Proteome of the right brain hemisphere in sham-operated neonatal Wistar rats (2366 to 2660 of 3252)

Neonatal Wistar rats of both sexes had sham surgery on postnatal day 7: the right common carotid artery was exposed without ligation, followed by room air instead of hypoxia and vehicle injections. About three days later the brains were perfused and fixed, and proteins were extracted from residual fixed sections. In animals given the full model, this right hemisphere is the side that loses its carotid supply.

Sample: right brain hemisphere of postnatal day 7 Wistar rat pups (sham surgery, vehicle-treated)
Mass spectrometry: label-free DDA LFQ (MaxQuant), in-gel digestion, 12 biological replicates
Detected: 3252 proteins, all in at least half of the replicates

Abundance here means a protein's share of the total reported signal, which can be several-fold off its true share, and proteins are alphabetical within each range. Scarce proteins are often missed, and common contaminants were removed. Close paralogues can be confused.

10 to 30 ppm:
Abcb7, Iron-sulfur clusters transporter ABCB7, mitochondrial
Abcf3, ATP-binding cassette sub-family F member 3
Abhd6, Monoacylglycerol lipase ABHD6
Acbd6, Acyl-CoA-binding domain-containing protein 6
Amz2, Archaemetzincin-2
Apba2, Amyloid-beta A4 precursor protein-binding family A member 2
Arhgef7, Rho guanine nucleotide exchange factor 7
Atp5mk, ATP synthase F(0) complex subunit k, mitochondrial
Atp6ap2, Renin receptor
Atrn, Attractin
Camlg, Guided entry of tail-anchored proteins factor CAMLG
Capns1, Calpain small subunit 1
Carmil3, Capping protein, Arp2/3 and myosin-I linker protein 3
Chchd6, MICOS complex subunit Mic25
Clvs1, Clavesin-1
Cntfr, Ciliary neurotrophic factor receptor subunit alpha
Cntn2, Contactin-2
Commd3, COMM domain-containing protein 3
Comt, Catechol O-methyltransferase
Coq8b, Atypical kinase COQ8B, mitochondrial
Crabp1, Cellular retinoic acid-binding protein 1
Creld1, Protein disulfide isomerase Creld1
Csdc2, Cold shock domain-containing protein C2
Csnk1a1, Casein kinase I isoform alpha
Cstb, Cystatin-B
Czib, CXXC motif containing zinc binding protein
Dab2, Disabled homolog 2
Dek, Protein DEK
Dgki, Diacylglycerol kinase iota
Dhodh, Dihydroorotate dehydrogenase (quinone), mitochondrial
Dmd, Dystrophin
Dpy30, Protein dpy-30 homolog
Dynlrb1, Dynein light chain roadblock-type 1
Dyrk1a, Dual specificity tyrosine-phosphorylation-regulated kinase 1A
Echdc1, Ethylmalonyl-CoA decarboxylase
Eif1a, Eukaryotic translation initiation factor 1A
Eif2b1, Translation initiation factor eIF2B subunit alpha
Emc2, ER membrane protein complex subunit 2
Emd, Emerin
Eml1, Echinoderm microtubule-associated protein-like 1
Ephx1, Epoxide hydrolase 1
Esyt1, Extended synaptotagmin-1
Far1, Fatty acyl-CoA reductase 1
Fbxo3, F-box only protein 3
Fbxo6, F-box only protein 6
Fez1, Fasciculation and elongation protein zeta-1
Fnbp1, Formin-binding protein 1
Gabra3, Gamma-aminobutyric acid receptor subunit alpha-3
Gclm, Glutamate--cysteine ligase regulatory subunit
Gcsh, Glycine cleavage system H protein, mitochondrial
Gfm1, Elongation factor G, mitochondrial
Gpx1, Glutathione peroxidase 1
Gpx4, Phospholipid hydroperoxide glutathione peroxidase
Grik3, Glutamate receptor ionotropic, kainate 3
Gss, Glutathione synthetase
Gyg1, Glycogenin-1
H1-0, Histone H1.0
H2az1, Histone H2A.Z
Hbs1l, HBS1-like protein
Herc4, Probable E3 ubiquitin-protein ligase HERC4
Hmgb2, High mobility group protein B2
Hmgcl, Hydroxymethylglutaryl-CoA lyase, mitochondrial
Hpcal1, Hippocalcin-like protein 1
Hpcal4, Hippocalcin-like protein 4
Hspa2, Heat shock-related 70 kDa protein 2
Hspbp1, Hsp70-binding protein 1
Ilk, Scaffold protein ILK
Ilkap, Integrin-linked kinase-associated serine/threonine phosphatase 2C
Irf2bpl, Probable E3 ubiquitin-protein ligase IRF2BPL
Lrrc8a, Volume-regulated anion channel subunit LRRC8A
Mag, Myelin-associated glycoprotein
Mark2, Serine/threonine-protein kinase MARK2
Micu3, Calcium uptake protein 3, mitochondrial
Mta1, Metastasis-associated protein MTA1
Naa35, N-alpha-acetyltransferase 35, NatC auxiliary subunit
Nagk, N-acetyl-D-glucosamine kinase
Ncbp1, Nuclear cap-binding protein subunit 1
Ncs1, Neuronal calcium sensor 1
Ndufs4, NADH dehydrogenase [ubiquinone] iron-sulfur protein 4, mitochondrial
Ndufs6, NADH dehydrogenase [ubiquinone] iron-sulfur protein 6, mitochondrial
Nedd8, Ubiquitin-like protein NEDD8
NP_001004240.1, glycosylphosphatidylinositol anchor attachment 1 protein
NP_001008324.1, phosphomannomutase 1
NP_001008891.2, translocon-associated protein subunit alpha precursor
NP_001009626.1, beta-2-glycoprotein 1 precursor
NP_001011894.1, proteasome activator complex subunit 3
NP_001011953.1, GPI-anchor transamidase precursor
NP_001013126.2, E3 ubiquitin-protein ligase ARIH1
NP_001014026.1, aminomethyltransferase, mitochondrial
NP_001020933.1, histone-lysine N-methyltransferase SMYD3
NP_001034109.1, BUB3-interacting and GLEBS motif-containing protein ZNF207
NP_001037742.2, uncharacterized protein C6orf118 homolog
NP_001041359.1, uncharacterized protein LOC317456
NP_001094186.1, son of sevenless homolog 1
NP_001094210.1, metastasis-associated protein MTA2
NP_001099576.1, eukaryotic translation elongation factor 1 epsilon-1
NP_001099627.1, signal recognition particle 19 kDa protein
NP_001099632.1, phospholipase ABHD3
NP_001099728.1, TBC1 domain family member 17
NP_001099736.1, tight junction protein ZO-1
NP_001099830.1, NADH dehydrogenase [ubiquinone] 1 beta subcomplex subunit 8, mitochondrial
NP_001099895.1, armadillo repeat-containing protein 1
NP_001099950.1, pre-mRNA-processing factor 40 homolog A
NP_001100058.1, MICOS complex subunit MIC19
NP_001100226.1, NADH dehydrogenase [ubiquinone] 1 beta subcomplex subunit 11, mitochondrial
NP_001100264.2, prefoldin subunit 5
NP_001100863.2, protein diaphanous homolog 1
NP_001100865.1, PH and SEC7 domain-containing protein 2
NP_001100889.1, SWI/SNF-related matrix-associated actin-dependent regulator of chromatin subfamily A member 5
NP_001101033.1, Parkinson disease 7 domain-containing protein 1
NP_001101302.1, prostaglandin E synthase 2
NP_001101623.1, semaphorin-7A precursor
NP_001101959.2, ras GTPase-activating-like protein IQGAP1
NP_001102285.1, tetraspanin-7
NP_001102488.1, ras-related protein Rab-9B
NP_001102551.1, WD repeat-containing protein 26
NP_001102815.1, UPF0577 protein KIAA1324-like homolog
NP_001102869.1, small nuclear ribonucleoprotein Sm D2
NP_001121050.1, protein FAM91A1
NP_001123977.1, NADH dehydrogenase [ubiquinone] 1 alpha subcomplex subunit 6
NP_001128467.1, glucosamine-6-phosphate isomerase 1
NP_001166907.1, UPF0553 protein C9orf64 homolog
NP_001178537.1, CDGSH iron-sulfur domain-containing protein 2
NP_001258179.1, syntaxin-binding protein 5-like
NP_001258187.1, YLP motif-containing protein 1
NP_001258235.1, WD repeat-containing protein 82
NP_001258314.1, protein arginine N-methyltransferase 8
NP_001289146.1, ELAV-like protein 2
NP_036664.2, ceruloplasmin isoform 1 precursor
NP_058684.2, lysosomal acid phosphatase isoform 1 precursor
NP_058726.2, propionyl-CoA carboxylase beta chain, mitochondrial precursor
NP_110468.2, neuronal pentraxin receptor
NP_114011.1, wolframin
NP_116001.2, signal transducer and activator of transcription 1-alpha/beta isoform alpha
NP_446364.2, cytohesin-3
NP_446395.1, protocadherin gamma-C3
NP_446417.2, mitochondrial carnitine/acylcarnitine carrier protein
NP_758838.2, ganglioside GM2 activator precursor
Nrp1, Neuropilin-1
Nutf2, Nuclear transport factor 2
Oscp1, Protein OSCP1
Pacsin2, Protein kinase C and casein kinase substrate in neurons 2 protein
Pcdha4, Protocadherin alpha-4
Pcna, Proliferating cell nuclear antigen
Pcsk1n, ProSAAS
Pcyt1a, Choline-phosphate cytidylyltransferase A
Pcyt2, Ethanolamine-phosphate cytidylyltransferase
Pex5, Peroxisomal targeting signal 1 receptor
Pex5l, PEX5-related protein
Pi4k2a, Phosphatidylinositol 4-kinase type 2-alpha
Pmpcb, Mitochondrial-processing peptidase subunit beta
Pnpo, Pyridoxine-5'-phosphate oxidase
Pon2, Serum paraoxonase/arylesterase 2
Ppfia4, Liprin-alpha-4
Ppp1r1a, Protein phosphatase 1 regulatory subunit 1A
Ppp1r1b, Protein phosphatase 1 regulatory subunit 1B
Ppp2r2d, Serine/threonine-protein phosphatase 2A 55 kDa regulatory subunit B delta isoform
Prkci, Protein kinase C iota type
Prpf6, Pre-mRNA-processing factor 6
Prrc1, Protein PRRC1
Prrc2a, Protein PRRC2A
Prrt1, Proline-rich transmembrane protein 1
Prxl2a, Peroxiredoxin-like 2A
Prxl2b, Prostamide/prostaglandin F synthase
Pten, Phosphatidylinositol 3,4,5-trisphosphate 3-phosphatase and dual-specificity protein phosphatase PTEN
Ptpn1, Tyrosine-protein phosphatase non-receptor type 1
Rab12, Ras-related protein Rab-12
Rab4b, Ras-related protein Rab-4B
Rab8a, Ras-related protein Rab-8A
Rabggtb, Geranylgeranyl transferase type-2 subunit beta
Raf1, RAF proto-oncogene serine/threonine-protein kinase
Rer1, Protein RER1
Rexo2, Oligoribonuclease, mitochondrial
Rpl36a, Large ribosomal subunit protein eL42
Rps28, Small ribosomal subunit protein eS28
Rwdd1, RWD domain-containing protein 1
Sar1b, Small COPII coat GTPase SAR1B
Scyl1, N-terminal kinase-like protein
Serpini1, Neuroserpin
Sf3a2, Splicing factor 3A subunit 2
Sgpl1, Sphingosine-1-phosphate lyase 1
Slc25a13, Electrogenic aspartate/glutamate antiporter SLC25A13, mitochondrial
Slc2a1, Solute carrier family 2, facilitated glucose transporter member 1
Slc38a3, Sodium-coupled neutral amino acid transporter 3
Slc6a17, Sodium-dependent neutral amino acid transporter SLC6A17
Slc6a9, Sodium- and chloride-dependent glycine transporter 1
Smad2/Smad3, Mothers against decapentaplegic homolog 2
Smarce1, SWI/SNF-related matrix-associated actin-dependent regulator of chromatin subfamily E member 1
Spast, Spastin
Stx6, Syntaxin-6
Suox, Sulfite oxidase, mitochondrial
Synrg, Synergin gamma
Tmeff1, Tomoregulin-1
Tmem163, Transmembrane protein 163
Tmem33, Transmembrane protein 33
Tmem35a, Novel acetylcholine receptor chaperone
Tmem43, Transmembrane protein 43
Tpbg, Trophoblast glycoprotein
Tpp1, Tripeptidyl-peptidase 1
Trpv2, Transient receptor potential cation channel subfamily V member 2
Tsc22d1, TSC22 domain family protein 1
Ttc5, Tetratricopeptide repeat protein 5
Tubg1, Tubulin gamma-1 chain
Ube2i, SUMO-conjugating enzyme UBC9
Ublcp1, Ubiquitin-like domain-containing CTD phosphatase 1
Ubxn1, UBX domain-containing protein 1
Vps25, Vacuolar protein-sorting-associated protein 25
Washc2, WASH complex subunit 2
Wdr54, WD repeat domain 54
Wipi2, WD repeat domain phosphoinositide-interacting protein 2
XP_002729360.1, late secretory pathway protein AVL9 homolog isoform X4
XP_002729862.2, WASH complex subunit 5
XP_002729954.2, enhancer of mRNA-decapping protein 3
XP_003750180.1, neuroblastoma-amplified sequence isoform X5
XP_006227853.1, cleft lip and palate transmembrane protein 1-like protein isoform X1
XP_006228483.1, nectin-2 isoform X1
XP_006228626.1, U1 small nuclear ribonucleoprotein A isoform X1
XP_006231447.1, cartilage acidic protein 1 isoform X2
XP_006232012.1, ATP-dependent RNA helicase DHX29 isoform X2
XP_006233728.1, protein transport protein Sec16A isoform X3
XP_006234420.1, secernin-3 isoform X1
XP_006234767.1, ER membrane protein complex subunit 7 isoform X1
XP_006235089.1, heat shock 70 kDa protein 12B isoform X1
XP_006237097.2, plexin-D1 isoform X1
XP_006237627.1, rho GDP-dissociation inhibitor 2 isoform X1
XP_006237867.1, 39S ribosomal protein L15, mitochondrial isoform X1
XP_006238116.1, ubiquitin-associated protein 2 isoform X1
XP_006238332.1, E3 ubiquitin-protein ligase TRIM32 isoform X1
XP_006241881.1, protein scribble homolog isoform X7
XP_006242263.1, membrane protein MLC1 isoform X1
XP_006245737.1, tyrosine-protein kinase Yes isoform X1
XP_006246171.1, SH3 and PX domain-containing protein 2B isoform X2
XP_006248127.1, protein SON isoform X5
XP_006252228.1, APC membrane recruitment protein 2 isoform X2
XP_006252603.1, sarcolemmal membrane-associated protein isoform X1
XP_006254725.1, rho GTPase-activating protein 26 isoform X4
XP_006255121.1, cadherin-11 isoform X1
XP_008758589.1, E3 ubiquitin-protein ligase MARCHF5 isoform X1
XP_008759357.1, metaxin-1 isoform X1
XP_008759366.1, transcriptional repressor p66-beta isoform X3
XP_008763625.2, SLIT-ROBO Rho GTPase-activating protein 1 isoform X1
XP_008767953.1, succinate dehydrogenase cytochrome b560 subunit, mitochondrial isoform X1
XP_008769516.1, tumor suppressor candidate 3 isoform X3
XP_008771642.1, protocadherin-19 isoform X5
XP_017447182.1, oxysterol-binding protein-related protein 6 isoform X1
XP_017447745.1, centrosome-associated protein CEP250 isoform X3
XP_017447871.1, zyxin isoform X4
XP_017453356.1, golgin subfamily B member 1 isoform X4
XP_017453975.1, F-box/LRR-repeat protein 18 isoform X1
XP_017455236.1, dematin isoform X2
XP_017456396.1, cell division cycle protein 23 homolog isoform X1
XP_017457373.1, small nuclear ribonucleoprotein Sm D3
XP_038935595.1, UHRF1-binding protein 1-like isoform X2
XP_038936815.1, ras-related protein M-Ras isoform X2
XP_038937674.1, vasodilator-stimulated phosphoprotein isoform X6
XP_038938565.1, microtubule-associated protein 4 isoform X20
XP_038940256.1, myeloid-derived growth factor
XP_038941164.1, tuberin isoform X11
XP_038942168.1, pyridoxal-dependent decarboxylase domain-containing protein 1 isoform X6
XP_038943261.1, zinc finger ZZ-type and EF-hand domain-containing protein 1 isoform X3
XP_038944403.1, E3 ubiquitin-protein ligase TTC3 isoform X12
XP_038945207.1, small G protein signaling modulator 1 isoform X3
XP_038945686.1, density-regulated protein isoform X1
XP_038945775.1, beta-1,3-glucosyltransferase
XP_038946700.1, rab GTPase-activating protein 1-like isoform X2
XP_038947885.1, VPS10 domain-containing receptor SorCS2 isoform X3
XP_038949967.1, diacylglycerol kinase eta isoform X4
XP_038950533.1, ephrin-B2 isoform X1
XP_038951151.1, sorbin and SH3 domain-containing protein 1 isoform X36
XP_038951492.1, probable G-protein coupled receptor 158 isoform X1
XP_038951755.1, nebulette isoform X5
XP_038952634.1, BTB/POZ domain-containing protein KCTD16 isoform X1
XP_038953303.1, protein disulfide-isomerase TMX3 isoform X1
XP_038954689.1, Golgi-associated PDZ and coiled-coil motif-containing protein isoform X1
XP_038954748.1, SRSF protein kinase 1 isoform X1
XP_038959425.1, importin-11
XP_038960025.1, integrin alpha-6 isoform X2
XP_038960592.1, oxysterol-binding protein-related protein 2 isoform X2
XP_038961157.1, protein zer-1 homolog isoform X4
XP_038961385.1, vam6/Vps39-like protein isoform X2
XP_038961603.1, T-complex protein 11-like protein 1 isoform X1
XP_038962786.1, ADP-ribose glycohydrolase MACROD2 isoform X6
XP_038963555.1, CCA tRNA nucleotidyltransferase 1, mitochondrial isoform X1
XP_038963797.1, F-actin-monooxygenase MICAL3 isoform X1
XP_038964139.1, NADH dehydrogenase [ubiquinone] iron-sulfur protein 8, mitochondrial isoform X2
XP_038964920.1, coiled-coil domain-containing protein 136 isoform X8
XP_038965486.1, oxysterol-binding protein-related protein 9 isoform X1
XP_038966705.1, regulator of chromosome condensation isoform X2
XP_038967165.1, 60S ribosomal protein L37a-like
XP_038968231.1, acyl-CoA thioesterase 3 isoform X1
XP_038968378.1, HEAT repeat-containing protein 5B isoform X4
XP_038968988.1, elongation factor-like GTPase 1 isoform X1
XP_217183.6, coronin-2B
XP_575106.2, TBC1 domain family member 13 isoform X1
Zc3h15, Zinc finger CCCH domain-containing protein 15